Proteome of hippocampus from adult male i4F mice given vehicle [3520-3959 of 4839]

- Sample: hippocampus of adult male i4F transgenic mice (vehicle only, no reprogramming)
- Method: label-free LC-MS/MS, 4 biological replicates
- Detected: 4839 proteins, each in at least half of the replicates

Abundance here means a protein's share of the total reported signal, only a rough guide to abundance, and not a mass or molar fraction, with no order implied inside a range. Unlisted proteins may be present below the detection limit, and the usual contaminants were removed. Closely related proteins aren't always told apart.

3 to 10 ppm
Gene	Accession
Abcb10	Q9JI39
Ablim2	Q8BL65
Ablim3	Q69ZX8
Acin1	Q9JIX8
Acot8	P58137
Acox3	Q9EPL9
Ada	P03958
Adar	Q99MU3
Adck1	Q9D0L4
Adcy3	Q8VHH7
Afg1l	Q3V384
Agtpbp1	Q641K1
Ahsa2	Q8N9S3
Akap10	O88845
Akap8l	Q9R0L7
Akr1b8	P45377
Akt2	Q60823
Amacr	O09174
Amer2	Q8CCJ4
Ankib1	Q6ZPS6
Ankrd13a	Q80UP5
Ankrd34b	Q3UUF8
Ankrd63	A2ARS0
Anks1a	P59672
Anxa1	P10107
Ap1s2	Q9DB50
Armh3	Q6PD19
Arrb2	Q91YI4
Atg16l1	Q8C0J2
Atl3	Q91YH5
Atm	Q62388
Atp1a4	Q9WV27
Atp6v1b1	Q91YH6
Atp8a2	P98200
Bad	Q61337
Bag2	Q91YN9
Bcap29	Q61334
Bcl11b	Q99PV8
Bin2	D3Z6Q9
Bloc1s1	O55102
Bltp1	A2AAE1
Borcs8	Q9D6Y4
Bpnt2	Q80V26
Brcc3	P46737
Btf3l4	Q9CQH7
Ca8	P28651
Cab39l	Q9DB16
Camkk2	Q8C078
Casp1	P29452
Ccdc171	E9Q1U1
Ccdc47	Q9D024
Ccdc9	Q8VC31
Ccm2	Q8K2Y9
Cct6b	Q61390
Cd2ap	Q9JLQ0
Cd38	P56528
Cdc26	Q99JP4
Cdk11b	P24788
Cdk5rap3	Q99LM2
Cdk9	Q99J95
Cfb	P04186
Chchd4	Q8VEA4
Chchd5	Q9CQP3
Chmp1b2	Q9CQD4
Chmp7	Q8R1T1
Ciao2b	Q9D187
Cisd2	Q9CQB5
Clcn2	Q9R0A1
Clec2l	P0C7M9
Clint1	Q99KN9
Clip3	B9EHT4
Clstn3	Q99JH7
Cmip	Q9D486
Cnksr2	Q80YA9
Cnnm1	Q0GA42
Cnpy4	Q8BQ47
Cntfr	O88507
Cntnap4	Q99P47
Cog6	Q8R3I3
Col6a1	Q04857
Commd1	Q8K4M5
Commd8	Q9CZG3
Cox20	Q9D7J4
Cox7a2l	Q61387
Cpeb2	Q812E0
Cpne5	Q8JZW4
Cpq	Q9WVJ3
Cpsf1	Q9EPU4
Cpsf3	Q9QXK7
Csnk1d	Q9DC28
Csnk1g3	Q8C4X2
Cstf1	Q99LC2
Ctdp1	Q7TSG2
Ctps1	P70698
Ctsf	Q9R013
Ctsh	P49935
Ctu2	Q3U308
Cwc27	Q3TKY6
Dcaf6	Q9DC22
Dcakd	Q8BHC4
Dennd10	Q9D8N2
Dhx29	Q6PGC1
Dhx36	Q8VHK9
Disp3	A3KFU9
Dlg4	Q62108
Dnajb12	Q9QYI4
Dnajb5	O89114
Dock2	Q8C3J5
Dync2i2	Q5U4F6
Edc3	Q8K2D3
Eef1akmt1	Q9CY45
Eef1e1	Q9D1M4
Eif2b1	Q99LC8
Eif2b2	Q99LD9
Elfn1	Q8C8T7
Elp2	Q91WG4
Elp5	Q99L85
Emc3	Q99KI3
Exosc8	Q9D753
Exosc9	Q9JHI7
F13a1	Q8BH61
Fads1	Q920L1
Faim2	Q8K097
Fam107a	Q78TU8
Fam151b	D3YUE4
Fam171a2	A2A699
Fam98a	Q3TJZ6
Fbxo6	Q9QZN4
Fcer1g	P20491
Frmd4a	Q8BIE6
Ftl1	P29391
Gabarapl1	Q8R3R8
Gabra3	P26049
Gadd45gip1	Q9CR59
Galnt17	Q7TT15
Gatc	Q8CBY0
Gbp2	Q9Z0E6
Gca	Q8VC88
Gdap2	Q9DBL2
Gemin5	Q8BX17
Gjc3	Q921C1
Glipr2	Q9CYL5
Glmn	Q8BZM1
Golga5	Q9QYE6
Golph3	Q9CRA5
Gopc	Q8BH60
Gpaa1	Q9WTK3
Gpc5	Q8CAL5
Grid1	Q61627
Grk3	Q3UYH7
Gstm2	P15626
Gstt3	Q99L20
Gtf2f1	Q3THK3
Gucy1a1	Q9ERL9
H2-D1	P01899
Hacd2	Q9D3B1
Hdac4	Q6NZM9
Hexim1	Q8R409
Hivep2	Q3UHF7
Hmgb1	P63158
Hmgb2	P30681
Hp	Q61646
Hrg	Q9ESB3
Hspa14	Q99M31
Hspb8	Q9JK92
Ica1l	Q3TY65
Ids	Q08890
Igf1r	Q60751
Igkv6-17	P01633
Ikbkb	O88351
Impdh2	P24547
Irf2bpl	Q8K3X4
Irf3	P70671
Irs2	P81122
Itih3	Q61704
Itih4	A6X935
Jak1	P52332
Jakmip1	Q8BVL9
Jph4	Q80WT0
Kbtbd2	G3X9X1
Kcna6	Q61923
Kcnj13	P86046
Kcnma1	Q08460
Lamp5	Q9D387
Larp7	Q05CL8
Lgals3	P16110
Lgmn	O89017
Lmbrd2	Q8C561
Lmcd1	Q8VEE1
Lpgat1	Q91YX5
Lrch2	Q3UMG5
Lypd1	Q8BLC3
Lyrm7	Q9DA03
Mag	P20917
Map3k5	O35099
Map3k7	Q62073
Map4k5	Q8BPM2
Map7d2	A2AG50
Mboat7	Q8CHK3
Mdga2	P60755
Meak7	Q8K0P3
Mib1	Q80SY4
Mien1	Q9CQ86
Minpp1	Q9Z2L6
Mkrn2	Q9ERV1
Mmaa	Q8C7H1
Mpped1	Q91ZG2
Mrpl19	Q9D338
Mrpl21	Q9D1N9
Mrpl28	Q9D1B9
Mrpl40	Q9Z2Q5
Mrpl46	Q9EQI8
Mrpl53	Q9D1H8
Mrps21	P58059
Mrps25	Q9D125
Mrps35	Q8BJZ4
Mrps5	Q99N87
Mrps6	P58064
Mrps7	Q80X85
Mtmr12	Q80TA6
Mtus2	Q3UHD3
Mycbp2	Q7TPH6
Myl6b	Q8CI43
Mzb1	Q9D8I1
Mzt1	Q8BUR9
Naa20	P61600
Nap1l5	Q9JJF0
Ncbp2	Q9CQ49
Nckap1l	Q8K1X4
Ndufaf5	A2APY7
Nfkb1	P25799
Nos1ap	Q9D3A8
Nrcam	Q810U4
Nsg2	P47759
Ntrk3	Q6VNS1
Nup210	Q9QY81
Nup93	Q8BJ71
Nxn	P97346
Nyap2	Q8BM65
Ocrl	Q6NVF0
Ogt	Q8CGY8
Ophn1	Q99J31
Osbpl10	S4R1M9
Otud7a	Q8R554
Otud7b	B2RUR8
Pam16	Q9CQV1
Pars2	Q8CFI5
Pbdc1	Q9D0B6
Pbxip1	Q3TVI8
Pdcl	Q9DBX2
Pdcl3	Q8BVF2
Pde1b	Q01065
Pde4a	O89084
Pde8a	O88502
Pde8b	E9Q4S1
Pelp1	Q9DBD5
Pex5	O09012
Pggt1b	Q8BUY9
Pgm5	Q8BZF8
Pikfyve	Q9Z1T6
Pin4	Q9CWW6
Pithd1	Q8BWR2
Pkn1	P70268
Pld4	Q8BG07
Plec	Q9QXS1
Plek	Q9JHK5
Plekha2	Q9ERS5
Plekha6	Q7TQG1
Plekho2	Q8K124
Pml	Q60953
Pnkd	Q69ZP3
Podxl2	Q8CAE9
Polr2i	P60898
Pom121	Q8K3Z9
Pon2	Q62086
Ppig	A2AR02
Ppip5k1	A2ARP1
Ppox	P51175
Ppp1r11	Q8K1L5
Ppp1r12a	Q9DBR7
Ppp1r14b	Q62084
Ppp1r16a	Q923M0
Ppp1r3f	Q9JIG4
Ppp1r3g	Q9CW07
Ppp2r2c	Q8BG02
Ppp3cc	P48455
Ppp4c	P97470
Prkab2	Q6PAM0
Prkag1	O54950
Prpf6	Q91YR7
Psip1	Q99JF8
Psmb10	O35955
Ptk7	Q8BKG3
Ptpn5	P54830
Ptprc	P06800
Purg	Q8R4E6
Q6PIU9	Q6PIU9
Q8VE95	Q8VE95
Q9CYI0	Q9CYI0
Rab31	Q921E2
Rabepk	Q8VCH5
Rad21	Q61550
Ranbp9	P69566
Rap1gap	A2ALS5
Rbm10	Q99KG3
Rbm15	Q0VBL3
Rbm17	Q8JZX4
Rbm22	Q8BHS3
Rbm26	Q6NZN0
Rdh11	Q9QYF1
Rdh13	Q8CEE7
Retreg3	Q9CQV4
Rims3	Q80U57
Rmnd5a	Q80YQ8
Rnf112	Q96DY5
Rnf114	Q9ET26
Rnf123	Q5XPI3
Rnf25	Q9QZR0
Rnf31	Q924T7
Rnf34	Q99KR6
Robo1	O89026
Robo2	Q7TPD3
Rp2	Q9EPK2
Rpa2	Q62193
Rpa3	Q9CQ71
Rps6ka1	P18653
Rps6ka3	P18654
Rtn4rl2	Q7M6Z0
Rusf1	Q91W34
S100a1	P56565
S100a4	P07091
S100a9	P31725
Sae1	Q9R1T2
Samd4b	Q80XS6
Scpep1	Q920A5
Sdf2l1	Q9ESP1
Sec11a	Q9R0P6
Sec61a1	P61620
Sec63	Q8VHE0
Selenot	P62342
Serpini1	O35684
Setd3	Q91WC0
Sez6l2	Q4V9Z5
Sf3b5	Q923D4
Sgpl1	Q8R0X7
Sh2b1	Q91ZM2
Shc3	Q61120
Sidt1	Q6AXF6
Slc1a1	P51906
Slc23a2	Q9EPR4
Slc25a14	Q9Z2B2
Slc39a12	Q5FWH7
Slc39a6	Q8C145
Slc44a2	Q8BY89
Slc9a1	Q61165
Slirp	Q9D8T7
Slit1	Q80TR4
Smad4	P97471
Smg1	Q8BKX6
Smim20	D3Z7Q2
Smpd4	Q6ZPR5
Sntb1	Q99L88
Snx7	Q9CY18
Sorbs3	Q9R1Z8
Spin1	Q61142
Spock1	Q62288
Srp14	P16254
Srsf9	Q9D0B0
Ssbp1	Q9CYR0
Stard7	Q8R1R3
Stat2	Q9WVL2
Stk25	Q9Z2W1
Stk4	Q9JI11
Supt5h	O55201
Synm	Q70IV5
Synpo2	Q91YE8
Syt6	Q9R0N8
Tab1	Q8CF89
Tacc1	Q6Y685
Tapbp	Q9R233
Tcerg1	Q8CGF7
Tcf25	Q8R3L2
Tdrd7	Q8K1H1
Tgfbi	P82198
Thbs4	Q9Z1T2
Thoc6	Q5U4D9
Tia1	P52912
Tmem106b	Q80X71
Tmem163	Q8C996
Tmem19	Q91W52
Tmem222	Q8BVA2
Tmem63b	Q3TWI9
Tmem94	Q7TSH8
Tmlhe	Q91ZE0
Tp53bp1	P70399
Tpd52l1	O54818
Tpm2	P58774
Triqk	B2B9E1
Tsc22d2	E9Q7M2
Tspyl4	Q8VD63
Ttl	P38585
Uba7	Q9DBK7
Ubac1	Q8VDI7
Ube2d1	P61080
Ube2g1	P62254
Ube2g2	P60605
Ube2q1	Q7TSS2
Ubl7	Q91W67
Ublcp1	Q8BGR9
Ubxn2b	Q0KL01
Ubxn4	Q8VCH8
Ugdh	O70475
Unc80	Q8BLN6
Upf2	A2AT37
Uqcc1	Q9CWU6
Usp46	P62069
Vamp3	P63024
Vamp4	O70480
Vars2	Q3U2A8
Vkorc1l1	Q6TEK5
Vps26c	O35075
Vps37b	Q8R0J7
Vwa1	Q8R2Z5
Vwf	Q8CIZ8
Wdr12	Q9JJA4
Wdr18	Q4VBE8
Wdr6	Q99ME2
Xdh	Q00519
Yap1	P46938
Yes1	Q04736
Ythdf1	P59326
Ythdf2	Q91YT7
Zc3h14	Q8BJ05
Zeb2	Q9R0G7
Zfand2b	Q91X58
Zfyve19	Q9DAZ9
Zfyve21	Q8VCM3
Znf365	Q8BG89
Znf428	Q8C1M2
Zwint	Q9CQU5